GEM-like 1 (VIT_18s0001g07130) in Vitis vinifera

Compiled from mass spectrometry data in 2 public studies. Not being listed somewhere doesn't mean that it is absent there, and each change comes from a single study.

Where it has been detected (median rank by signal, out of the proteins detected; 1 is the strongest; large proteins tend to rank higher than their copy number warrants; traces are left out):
- leaf petiole (Vitis vinifera with Grapevine red blotch virus) — rank 600 of 4000 (1 study)
- leaf petiole — rank 780 of 3900 (1 study)
- berry mesocarp — rank 920 of 1400 (1 study)
- leaf (Vitis vinifera with Grapevine red blotch virus) — rank 1600 of 3000 (1 study)
- leaf — rank 1600 of 2300 (1 study)

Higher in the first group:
- veraison vs pre-veraison [berry mesocarp of Niagara Rosada grapevine]: 2× (n=3)
- post-veraison vs pre-veraison [berry mesocarp of Niagara Rosada grapevine]: 2.3× (n=3)